Title: WD repeat-containing protein, putative (PF3D7_1231900), Plasmodium falciparum

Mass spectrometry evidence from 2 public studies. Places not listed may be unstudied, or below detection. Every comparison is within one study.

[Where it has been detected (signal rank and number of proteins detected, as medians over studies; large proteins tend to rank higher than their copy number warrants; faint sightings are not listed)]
- gametocytes  rank 2300 of 4700 (1 study)
- cultured cells  rank 2500 of 4200 (1 study)
- asexual blood stage (Plasmodium falciparum with Homo sapiens)  rank 3600 of 5900 (1 study)